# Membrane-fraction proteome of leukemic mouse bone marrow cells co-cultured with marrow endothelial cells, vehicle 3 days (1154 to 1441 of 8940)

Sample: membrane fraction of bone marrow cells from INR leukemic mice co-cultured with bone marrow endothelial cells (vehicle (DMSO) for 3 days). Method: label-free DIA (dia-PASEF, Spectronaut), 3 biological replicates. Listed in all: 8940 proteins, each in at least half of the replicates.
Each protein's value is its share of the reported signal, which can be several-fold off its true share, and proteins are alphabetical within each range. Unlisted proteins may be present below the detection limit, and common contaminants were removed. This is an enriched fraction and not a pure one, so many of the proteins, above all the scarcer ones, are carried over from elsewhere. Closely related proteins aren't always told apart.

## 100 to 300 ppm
Alanine--tRNA ligase, cytoplasmic (Aars1): annotated in: cytoplasm and nucleus; Multidrug resistance-associated protein 1 (Abcc1): annotated in: cell membrane and basolateral cell membrane; ATP-binding cassette sub-family C member 4 (Abcc4): annotated in: basolateral cell membrane and apical cell membrane; ATP-binding cassette sub-family D member 3 (Abcd3): annotated in: peroxisome; ATP-binding cassette sub-family E member 1 (Abce1): annotated in: cytoplasm and mitochondrion; ATP-binding cassette sub-family F member 2 (Abcf2); Lysophosphatidylserine lipase ABHD12 (Abhd12): annotated in: endoplasmic reticulum and mitochondrion; Phosphatidylserine lipase ABHD16A (Abhd16a): annotated in: membrane; Isobutyryl-CoA dehydrogenase, mitochondrial (Acad8): annotated in: mitochondrion; Acetyl-CoA acetyltransferase, cytosolic (Acat2): annotated in: cytoplasm and cytosol; Acyl-coenzyme A thioesterase 8 (Acot8): annotated in: peroxisome; Acetyl-coenzyme A synthetase 2-like, mitochondrial (Acss1): annotated in: mitochondrion.
Aminoacylase-1 (Acy1): annotated in: cytoplasm; Adenylate cyclase type 9 (Adcy9): annotated in: cell membrane; Alcohol dehydrogenase class-3 (Adh5): annotated in: cytoplasm; Adenylosuccinate synthetase isozyme 2 (Adss2): annotated in: cytoplasm and mitochondrion; Putative adenosylhomocysteinase 3 (Ahcyl2): annotated in: cytoplasm and microsome; Aldo-keto reductase family 1 member A1 (Akr1a1): annotated in: cytoplasm and cytosol; Aldehyde dehydrogenase family 3 member A2 (Aldh3a2): annotated in: membrane and microsome membrane; Delta-1-pyrroline-5-carboxylate dehydrogenase, mitochondrial (Aldh4a1): annotated in: mitochondrion; Fructose-bisphosphate aldolase C (Aldoc); E3 ubiquitin-protein ligase AMFR (Amfr): annotated in: endoplasmic reticulum; Acidic leucine-rich nuclear phosphoprotein 32 family member A (Anp32a): annotated in: nucleus and cytoplasm; AP-1 complex subunit beta-1 (Ap1b1): annotated in: cytoplasmic vesicle and clathrin-coated vesicle membrane.
AP-1 complex subunit mu-1 (Ap1m1): annotated in: Golgi and cytoplasmic vesicle; AP-3 complex subunit sigma-1 (Ap3s1): annotated in: Golgi and cytoplasmic vesicle membrane; MICOS complex subunit Mic26 (Apoo): annotated in: mitochondrion and endoplasmic reticulum; Arf-GAP with Rho-GAP domain, ANK repeat and PH domain-containing protein 1 (Arap1): annotated in: cytoplasm and Golgi; AT-rich interactive domain-containing protein 1A (Arid1a): annotated in: nucleus; Armadillo repeat-containing protein 1 (Armc1): annotated in: cytoplasm and mitochondrion; Armadillo repeat-containing protein 10 (Armc10): annotated in: endoplasmic reticulum and mitochondrion; Atlastin-2 (Atl2): annotated in: endoplasmic reticulum; Renin receptor (Atp6ap2): annotated in: endoplasmic reticulum and lysosome; V-type proton ATPase subunit d 1 (Atp6v0d1): annotated in: membrane and lysosome; V-type proton ATPase subunit G 1 (Atp6v1g1): annotated in: apical cell membrane; Lipid droplet-regulating VLDL assembly factor AUP1 (Aup1): annotated in: endoplasmic reticulum and lipid droplet.
Beta-1,4 N-acetylgalactosaminyltransferase 1 (B4galnt1): annotated in: Golgi; Barrier-to-autointegration factor (Banf1): annotated in: nucleus and chromosome; B-cell receptor-associated protein 29 (Bcap29): annotated in: endoplasmic reticulum; Bcl-2-like protein 13 (Bcl2l13): annotated in: mitochondrion; Vesicle transport protein SEC20 (Bnip1): annotated in: endoplasmic reticulum and mitochondrion; eIF5-mimic protein 2 (Bzw1); Calpain small subunit 1 (Capns1): annotated in: cytoplasm and cell membrane; Caspase-3 (Casp3): annotated in: cytoplasm; Cell division cycle and apoptosis regulator protein 1 (Ccar1): annotated in: cytoplasm and perinuclear region; PAT complex subunit CCDC47 (Ccdc47): annotated in: endoplasmic reticulum and rough endoplasmic reticulum membrane; C-C chemokine receptor type 1 (Ccr1): annotated in: cell membrane; Natural killer cell receptor 2B4 (Cd244): annotated in: membrane and cell membrane.
CD48 antigen (Cd48): annotated in: cell membrane and membrane raft; CD63 antigen (Cd63): annotated in: cell membrane and lysosome; CD81 antigen (Cd81): annotated in: cell membrane and basolateral cell membrane; Cadherin-13 (Cdh13): annotated in: cell membrane and cytoplasm; Cadherin-17 (Cdh17): annotated in: cell membrane; Cyclin-dependent kinase 6 (Cdk6): annotated in: cytoplasm and nucleus; Ceramide synthase 5 (Cers5): annotated in: endoplasmic reticulum; Ceramide synthase 6 (Cers6): annotated in: endoplasmic reticulum; Chromodomain-helicase-DNA-binding protein 4 (Chd4): annotated in: nucleus and cytoplasm; Charged multivesicular body protein 4b (Chmp4b): annotated in: cytoplasm and cytosol; Citramalyl-CoA lyase, mitochondrial (Clybl): annotated in: mitochondrion; UMP-CMP kinase (Cmpk1): annotated in: nucleus and cytoplasm.
Calponin-3 (Cnn3); CCR4-NOT transcription complex subunit 1 (Cnot1): annotated in: cytoplasm and p-body; Cytochrome c oxidase assembly factor 3 homolog, mitochondrial (Coa3): annotated in: mitochondrion; Bifunctional coenzyme A synthase (Coasy): annotated in: cytoplasm and mitochondrion; COP9 signalosome complex subunit 3 (Cops3): annotated in: cytoplasm and nucleus; COP9 signalosome complex subunit 6 (Cops6): annotated in: cytoplasm and nucleus; Coronin-1B (Coro1b): annotated in: cytoplasm and cytoskeleton; Coronin-1C (Coro1c): annotated in: cell membrane and cell projection; Coactosin-like protein (Cotl1): annotated in: cytoplasm and cytoskeleton; Copine-1 (Cpne1): annotated in: nucleus and cytoplasm; Copine-8 (Cpne8); Cold shock domain-containing protein E1 (Csde1): annotated in: cytoplasm and stress granule.
Casein kinase II subunit alpha (Csnk2a1): annotated in: nucleus; C-terminal-binding protein 1 (Ctbp1): annotated in: cytoplasm and nucleus; DAZ-associated protein 1 (Dazap1): annotated in: cytoplasm and nucleus; Drebrin-like protein (Dbnl): annotated in: cytoplasm and cytoskeleton; ATP-dependent RNA helicase DDX1 (Ddx1): annotated in: nucleus and cytoplasm; ATP-dependent RNA helicase DDX19A (Ddx19a): annotated in: cytoplasm and nucleus; Probable ATP-dependent RNA helicase DDX46 (Ddx46): annotated in: nucleus and cajal body; Deoxyguanosine kinase, mitochondrial (Dguok): annotated in: mitochondrion and cytoplasm; Dihydrofolate reductase (Dhfr): annotated in: mitochondrion and cytoplasm; Dehydrogenase/reductase SDR family member 7 (Dhrs7): annotated in: endoplasmic reticulum; Deoxyribonuclease-2-alpha (Dnase2): annotated in: lysosome; Aspartyl aminopeptidase (Dnpep): annotated in: cytoplasm.
Dedicator of cytokinesis protein 8 (Dock8): annotated in: cytoplasm and cell membrane; 3-beta-hydroxysteroid-Delta(8),Delta(7)-isomerase (Ebp): annotated in: endoplasmic reticulum and nucleus; Endothelin-converting enzyme 1 (Ece1): annotated in: cell membrane; Enoyl-CoA delta isomerase 2 (Eci2): annotated in: mitochondrion and peroxisome; Proteasome adapter and scaffold protein ECM29 (Ecpas): annotated in: endoplasmic reticulum and endosome; Protein EFR3 homolog A (Efr3a): annotated in: cell membrane and cytoplasm; Eukaryotic translation initiation factor 2 subunit 1 (Eif2s1): annotated in: cytoplasm and stress granule; Eukaryotic translation initiation factor 3 subunit B (Eif3b): annotated in: cytoplasm and stress granule; Eukaryotic translation initiation factor 3 subunit H (Eif3h): annotated in: cytoplasm; Eukaryotic translation initiation factor 3 subunit L (Eif3l): annotated in: cytoplasm; Eukaryotic translation initiation factor 3 subunit M (Eif3m): annotated in: cytoplasm; Eukaryotic translation initiation factor 4E (Eif4e): annotated in: cytoplasm and p-body.
Eukaryotic translation initiation factor 6 (Eif6): annotated in: cytoplasm and nucleus; ER membrane protein complex subunit 2 (Emc2): annotated in: endoplasmic reticulum; Epidermal growth factor receptor substrate 15-like 1 (Eps15l1): annotated in: cell membrane and nucleus; Exocyst complex component 5 (Exoc5): annotated in: cytoplasm and midbody; Ezrin (Ezr): annotated in: apical cell membrane and cell projection; Acyl-CoA (8-3)-desaturase (Fads1): annotated in: endoplasmic reticulum and mitochondrion; Protein FAM3C (Fam3c): annotated in: secreted and cytoplasmic vesicle; Phenylalanine--tRNA ligase alpha subunit (Farsa): annotated in: cytoplasm; Phenylalanine--tRNA ligase beta subunit (Farsb): annotated in: cytoplasm; FAST kinase domain-containing protein 2, mitochondrial (Fastkd2): annotated in: mitochondrion; High affinity immunoglobulin epsilon receptor subunit gamma (Fcer1g): annotated in: cell membrane; FK506-binding protein 15 (Fkbp15): annotated in: cytoplasm and cell projection.
Peptidyl-prolyl cis-trans isomerase FKBP3 (Fkbp3): annotated in: nucleus; Peptidyl-prolyl cis-trans isomerase FKBP8 (Fkbp8): annotated in: mitochondrion; Filamin-C (Flnc): annotated in: cytoplasm and membrane; Formin-like protein 1 (Fmnl1): annotated in: cytoplasm and cell membrane; FUN14 domain-containing protein 2 (Fundc2): annotated in: mitochondrion and nucleus; FXYD domain-containing ion transport regulator 5 (Fxyd5): annotated in: cell membrane and basolateral cell membrane; Polypeptide N-acetylgalactosaminyltransferase 1 (Galnt1): annotated in: Golgi and secreted; Polypeptide N-acetylgalactosaminyltransferase 2 (Galnt2): annotated in: Golgi and secreted; ATPase GET3 (Get3): annotated in: cytoplasm and endoplasmic reticulum; Ribosome-releasing factor 2, mitochondrial (Gfm2): annotated in: mitochondrion; Golgi-associated plant pathogenesis-related protein 1 (Glipr2): annotated in: Golgi; Glia maturation factor gamma (Gmfg).
Guanine nucleotide-binding protein subunit alpha-11 (Gna11): annotated in: cell membrane and cytoplasm; Dihydroxyacetone phosphate acyltransferase (Gnpat): annotated in: peroxisome; Golgin subfamily A member 5 (Golga5): annotated in: Golgi; Transmembrane glycoprotein NMB (Gpnmb): annotated in: cell membrane and melanosome membrane; Glyoxylate reductase/hydroxypyruvate reductase (Grhpr); General transcription factor II-I (Gtf2i): annotated in: cytoplasm and nucleus; H-2 class I histocompatibility antigen, Q7 alpha chain (H2-Q7): annotated in: membrane; Heterogeneous nuclear ribonucleoprotein A0 (Hnrnpa0): annotated in: nucleus; Heterogeneous nuclear ribonucleoproteins C1/C2 (Hnrnpc): annotated in: nucleus; Heterogeneous nuclear ribonucleoprotein H2 (Hnrnph2): annotated in: nucleus and nucleoplasm; Hypoxanthine-guanine phosphoribosyltransferase (Hprt1): annotated in: cytoplasm; Alpha-L-iduronidase (Idua): annotated in: lysosome.
Immunity-related GTPase family M protein 3 (Igtp): annotated in: endoplasmic reticulum and cytoplasmic vesicle membrane; Pro-interleukin-16 (Il16): annotated in: secreted and cytoplasm; Interleukin enhancer-binding factor 3 (Ilf3): annotated in: nucleus and nucleolus; Integrin beta-3 (Itgb3): annotated in: cell membrane and cell projection; Inositol 1,4,5-trisphosphate-gated calcium channel ITPR2 (Itpr2): annotated in: endoplasmic reticulum and cytoplasmic vesicle; Protein jagunal homolog 1 (Jagn1): annotated in: endoplasmic reticulum; Far upstream element-binding protein 2 (Khsrp): annotated in: nucleus and cytoplasm; Importin subunit alpha-1 (Kpna2): annotated in: cytoplasm and nucleus; Importin subunit alpha-4 (Kpna3): annotated in: cytoplasm and nucleus; Importin subunit alpha-3 (Kpna4): annotated in: cytoplasm and nucleus; Kynurenine--oxoglutarate transaminase 3 (Kyat3); Lysophosphatidylcholine acyltransferase 1 (Lpcat1): annotated in: endoplasmic reticulum and Golgi.
Transforming growth factor beta activator LRRC32 (Lrrc32): annotated in: cell membrane and cell surface; Lymphocyte antigen 6C1 (Ly6c1): annotated in: cell membrane; Protein mago nashi homolog (Magoh): annotated in: nucleus and cytoplasm; Methionine--tRNA ligase, cytoplasmic (Mars1): annotated in: cytoplasm and cytosol; Mitochondrial antiviral-signaling protein (Mavs): annotated in: mitochondrion and peroxisome; Methylcrotonoyl-CoA carboxylase subunit alpha, mitochondrial (Mccc1): annotated in: mitochondrion; tRNA N(3)-cytidine methyltransferase METTL2 (Mettl2): annotated in: cytoplasm; Lactadherin (Mfge8): annotated in: membrane and secreted; Microsomal glutathione S-transferase 1 (Mgst1): annotated in: endoplasmic reticulum and mitochondrion; Transport and Golgi organization protein 1 homolog (Mia3): annotated in: endoplasmic reticulum; Protein MIX23 (Mix23); Methylmalonyl-CoA mutase, mitochondrial (Mmut): annotated in: mitochondrion and cytoplasm.
MOB kinase activator 1B (Mob1b/Mob1a): annotated in: cytoplasm and nucleus; MOB-like protein phocein (Mob4): annotated in: cytoplasm and perinuclear region; Adenylyltransferase and sulfurtransferase MOCS3 (Mocs3): annotated in: cytoplasm and cytosol; Mitochondrial pyruvate carrier 1 (Mpc1): annotated in: mitochondrion; 55 kDa erythrocyte membrane protein (Mpp1): annotated in: cell membrane and cell projection; Large ribosomal subunit protein mL37 (Mrpl37): annotated in: mitochondrion; Large ribosomal subunit protein mL38 (Mrpl38): annotated in: mitochondrion; Large ribosomal subunit protein mL39 (Mrpl39): annotated in: mitochondrion; Large ribosomal subunit protein mL45 (Mrpl45): annotated in: mitochondrion; Small ribosomal subunit protein bS16m (Mrps16): annotated in: mitochondrion; Mitochondrial peptide methionine sulfoxide reductase (Msra): annotated in: mitochondrion and cytoplasm; Poly(A) RNA polymerase, mitochondrial (Mtpap): annotated in: cytoplasm and mitochondrion.
Exosome RNA helicase MTR4 (Mtrex): annotated in: nucleus and nucleoplasm; ATP-dependent (S)-NAD(P)H-hydrate dehydratase (Naxd): annotated in: mitochondrion; Neutrophil cytosol factor 1 (Ncf1): annotated in: cytoplasm and cytosol; Neutrophil cytosol factor 4 (Ncf4): annotated in: cytoplasm and cytosol; NADH dehydrogenase [ubiquinone] 1 alpha subcomplex subunit 7 (Ndufa7): annotated in: mitochondrion; NADH dehydrogenase [ubiquinone] 1 beta subcomplex subunit 6 (Ndufb6): annotated in: mitochondrion; NADH dehydrogenase [ubiquinone] iron-sulfur protein 7, mitochondrial (Ndufs7): annotated in: mitochondrion; NADH dehydrogenase [ubiquinone] iron-sulfur protein 8, mitochondrial (Ndufs8): annotated in: mitochondrion; Protein Niban 2 (Niban2): annotated in: cytoplasm and cytosol; Protein NipSnap homolog 3B (Nipsnap3b): annotated in: cytoplasm and cytosol; H/ACA ribonucleoprotein complex subunit 3 (Nop10): annotated in: nucleus and nucleolus; NPC intracellular cholesterol transporter 1 (Npc1): annotated in: late endosome membrane and lysosome.
NSFL1 cofactor p47 (Nsfl1c): annotated in: nucleus and Golgi; 5'-nucleotidase domain-containing protein 3 (Nt5dc3); Nuclear pore complex protein Nup155 (Nup155): annotated in: nucleus and nuclear pore complex; Nucleoporin p58/p45 (Nup58): annotated in: nucleus and nuclear pore complex; Nuclear pore complex protein Nup98-Nup96 (Nup98): annotated in: nucleus and nuclear pore complex; OCIA domain-containing protein 1 (Ociad1): annotated in: endosome; Oligosaccharyltransferase complex subunit OSTC (Ostc): annotated in: endoplasmic reticulum and membrane; Osteoclast-stimulating factor 1 (Ostf1): annotated in: cytoplasm; Protein-arginine deiminase type-2 (Padi2): annotated in: cytoplasm; Peroxisomal N(1)-acetyl-spermine/spermidine oxidase (Paox): annotated in: peroxisome and cytoplasm; Programmed cell death protein 4 (Pdcd4): annotated in: nucleus and cytoplasm; Programmed cell death 6-interacting protein (Pdcd6ip): annotated in: cytoplasm and cytosol.
Phosphatidylethanolamine-binding protein 1 (Pebp1): annotated in: cytoplasm; Peroxisomal membrane protein 11B (Pex11b): annotated in: peroxisome; Phosphoglucomutase-1 (Pgm1): annotated in: cytoplasm; Phosphatidylinositol-binding clathrin assembly protein (Picalm): annotated in: cell membrane and membrane; Type 1 phosphatidylinositol 4,5-bisphosphate 4-phosphatase (Pip4p1): annotated in: late endosome membrane and lysosome; Putative phospholipase B-like 2 (Plbd2): annotated in: lysosome; DNA-directed RNA polymerase III subunit RPC5 (Polr3e): annotated in: nucleus; Inorganic pyrophosphatase (Ppa1): annotated in: cytoplasm; Serine/threonine-protein phosphatase 2A 56 kDa regulatory subunit gamma isoform (Ppp2r5c): annotated in: nucleus and chromosome; PRA1 family protein 2 (Praf2): annotated in: endosome membrane; Pre-mRNA-processing factor 6 (Prpf6): annotated in: nucleus and nucleoplasm; Ribose-phosphate pyrophosphokinase 1 (Prps1).
Peroxiredoxin-like 2A (Prxl2a): annotated in: cytoplasm and secreted; Prosaposin (Psap): annotated in: secreted and lysosome; PC4 and SFRS1-interacting protein (Psip1): annotated in: nucleus; Proteasome subunit beta type-10 (Psmb10): annotated in: cytoplasm and nucleus; Proteasome subunit beta type-3 (Psmb3): annotated in: cytoplasm and nucleus; Proteasome subunit beta type-6 (Psmb6): annotated in: cytoplasm and nucleus; 26S proteasome regulatory subunit 7 (Psmc2): annotated in: cytoplasm; 26S proteasome regulatory subunit 6B (Psmc4): annotated in: cytoplasm and nucleus; 26S proteasome non-ATPase regulatory subunit 5 (Psmd5); 26S proteasome non-ATPase regulatory subunit 6 (Psmd6); Proteasome activator complex subunit 3 (Psme3): annotated in: nucleus and cytoplasm; Prostaglandin G/H synthase 2 (Ptgs2): annotated in: microsome membrane and endoplasmic reticulum.
Prothymosin alpha (Ptma): annotated in: nucleus; Rab11 family-interacting protein 5 (Rab11fip5): annotated in: cytoplasm and recycling endosome membrane; Ras-related protein Rab-32 (Rab32): annotated in: mitochondrion and cytoplasmic vesicle; Rab3 GTPase-activating protein non-catalytic subunit (Rab3gap2): annotated in: cytoplasm and endoplasmic reticulum; Arginine--tRNA ligase, cytoplasmic (Rars1): annotated in: cytoplasm and cytosol; RNA-binding protein 25 (Rbm25): annotated in: nucleus and cytoplasm; Ribonuclease T2-A (Rnaset2a/Rnaset2b): annotated in: secreted and lysosome; Large ribosomal subunit protein uL13 (Rpl13a): annotated in: cytoplasm; Large ribosomal subunit protein eL14 (Rpl14): annotated in: cytoplasm; Large ribosomal subunit protein eL33 (Rpl35a): annotated in: cytoplasm; Small ribosomal subunit protein uS9 (Rps16): annotated in: cytoplasm and nucleus; Small ribosomal subunit protein uS13 (Rps18): annotated in: cytoplasm.
Small ribosomal subunit protein eS19 (Rps19): annotated in: cytoplasm and nucleus; Small ribosomal subunit protein eS25 (Rps25): annotated in: cytoplasm; Small ribosomal subunit protein eS27 (Rps27): annotated in: cytoplasm and nucleus; Ribonucleoside-diphosphate reductase large subunit (Rrm1): annotated in: cytoplasm; SUMO-activating enzyme subunit 1 (Sae1): annotated in: nucleus; Small COPII coat GTPase SAR1A (Sar1a): annotated in: endoplasmic reticulum and Golgi; Lysosome membrane protein 2 (Scarb2): annotated in: lysosome; Saccharopine dehydrogenase-like oxidoreductase (Sccpdh); Succinate dehydrogenase [ubiquinone] cytochrome b small subunit, mitochondrial (Sdhd): annotated in: mitochondrion; Epimerase family protein SDR39U1 (Sdr39u1); Protein SEC13 homolog (Sec13): annotated in: cytoplasmic vesicle and copii-coated vesicle membrane; Protein transport protein Sec23A (Sec23a): annotated in: cytoplasmic vesicle and copii-coated vesicle membrane.
Selenoprotein F (Selenof): annotated in: endoplasmic reticulum; Splicing factor 3A subunit 1 (Sf3a1): annotated in: nucleus; Adapter Sh3bgrl (Sh3bgrl): annotated in: cytoplasm and cytosol; Mitochondrial dicarboxylate carrier (Slc25a10): annotated in: mitochondrion; Mitochondrial glutamate carrier 1 (Slc25a22): annotated in: mitochondrion; Equilibrative nucleoside transporter 1 (Slc29a1): annotated in: basolateral cell membrane and apical cell membrane; Solute carrier family 2, facilitated glucose transporter member 6 (Slc2a6): annotated in: lysosome; Zinc transporter 7 (Slc30a7): annotated in: Golgi and cytoplasmic vesicle; High affinity cationic amino acid transporter 1 (Slc7a1): annotated in: cell membrane; SWI/SNF-related matrix-associated actin-dependent regulator of chromatin subfamily A member 5 (Smarca5): annotated in: nucleus and chromosome; SWI/SNF-related matrix-associated actin-dependent regulator of chromatin subfamily D member 2 (Smarcd2): annotated in: nucleus; Sphingomyelin phosphodiesterase (Smpd1): annotated in: lysosome and lipid droplet.
Sorting nexin-2 (Snx2): annotated in: early endosome membrane and cell projection; SPRY domain-containing protein 4 (Spryd4); Serrate RNA effector molecule homolog (Srrt): annotated in: nucleus and nucleoplasm; Serine/arginine-rich splicing factor 6 (Srsf6): annotated in: nucleus; FACT complex subunit SSRP1 (Ssrp1): annotated in: nucleus and chromosome; Striatin (Strn): annotated in: cytoplasm and membrane; Syntaxin-4 (Stx4): annotated in: cell membrane and cell projection; Syntaxin-8 (Stx8): annotated in: membrane; Inactive C-alpha-formylglycine-generating enzyme 2 (Sumf2): annotated in: endoplasmic reticulum; Synaptogyrin-2 (Syngr2): annotated in: cytoplasmic vesicle membrane and cytoplasmic vesicle; E3 ubiquitin-protein ligase synoviolin (Syvn1): annotated in: endoplasmic reticulum; Transforming acidic coiled-coil-containing protein 1 (Tacc1): annotated in: cytoplasm and nucleus.
Threonine--tRNA ligase, mitochondrial (Tars2): annotated in: mitochondrion; Treacle protein (Tcof1): annotated in: nucleus and nucleolus; Transforming growth factor beta-1 proprotein (Tgfb1): annotated in: secreted and extracellular space; Protein THEM6 (Them6): annotated in: secreted; Calcium load-activated calcium channel (Tmco1): annotated in: endoplasmic reticulum and Golgi; Transmembrane emp24 domain-containing protein 3 (Tmed3): annotated in: endoplasmic reticulum and Golgi; Transmembrane protein 160 (Tmem160): annotated in: mitochondrion; Putative divalent cation/proton antiporter TMEM165 (Tmem165): annotated in: Golgi; Torsin-1A-interacting protein 2 (Tor1aip2): annotated in: endoplasmic reticulum and nucleus; Torsin-1B (Tor1b): annotated in: endoplasmic reticulum and nucleus; Torsin-3A (Tor3a): annotated in: cytoplasm and endoplasmic reticulum; Translocating chain-associated membrane protein 1 (Tram1): annotated in: endoplasmic reticulum.
Elongation factor Ts, mitochondrial (Tsfm): annotated in: mitochondrion; Thiosulfate sulfurtransferase (Tst): annotated in: mitochondrion; Thioredoxin reductase 1, cytoplasmic (Txnrd1): annotated in: cytoplasm; UDP-N-acetylhexosamine pyrophosphorylase-like protein 1 (Uap1l1); Regulator of nonsense transcripts 1 (Upf1): annotated in: cytoplasm and p-body; General vesicular transport factor p115 (Uso1): annotated in: cytoplasm and cytosol; Ubiquitin carboxyl-terminal hydrolase 14 (Usp14): annotated in: cytoplasm and cell membrane; Ubiquitin carboxyl-terminal hydrolase 39 (Usp39): annotated in: nucleus; Vacuole membrane protein 1 (Vmp1): annotated in: endoplasmic reticulum and cell membrane; Intermembrane lipid transfer protein VPS13A (Vps13a): annotated in: mitochondrion and endoplasmic reticulum; Vacuolar protein sorting-associated protein 29 (Vps29): annotated in: cytoplasm and membrane; Telomerase Cajal body protein 1 (Wrap53): annotated in: nucleus and cajal body.